## ECSIT (Evolutionarily conserved signaling intermediate in Toll pathway, mitochondrial) in Gallus gallus [A0A1D5PDN2]

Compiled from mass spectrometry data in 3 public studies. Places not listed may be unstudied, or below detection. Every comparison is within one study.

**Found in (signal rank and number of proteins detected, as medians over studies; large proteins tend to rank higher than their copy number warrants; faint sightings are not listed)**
* chondrogenic micromass culture  rank 3500 of 5900 (1 study)
* midbrain  rank 3600 of 5800 (1 study)

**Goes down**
* chondrogenic micromass cultures from chicken embryonic limb bud chondroprogenitor cells | day 15 vs day 1 of chondrogenic culture | 2.8-fold (n=3)
* chondrogenic micromass cultures from chicken embryonic limb bud chondroprogenitor cells | day 6 vs day 1 of chondrogenic culture | 1.7-fold (n=3)

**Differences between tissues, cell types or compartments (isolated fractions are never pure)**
* Gallus gallus embryo cells | migrasomes (trypsin) vs cell body | 2.2-fold higher (n=2)